Spectrin beta chain (JEQ12_005321), Ovis aries [A0A836CVT5]

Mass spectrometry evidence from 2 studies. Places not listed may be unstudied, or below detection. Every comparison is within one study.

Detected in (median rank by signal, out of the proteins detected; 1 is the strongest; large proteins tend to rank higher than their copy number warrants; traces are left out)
* liver | #1400 of 4800 (1 study)

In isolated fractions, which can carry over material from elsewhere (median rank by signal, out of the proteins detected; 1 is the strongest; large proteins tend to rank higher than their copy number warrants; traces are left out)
* amniotic epithelial cells, culture medium | #220 of 2400 (1 study)
* amniotic epithelial cells, microvesicle-depleted culture medium | #210 of 2100 (1 study)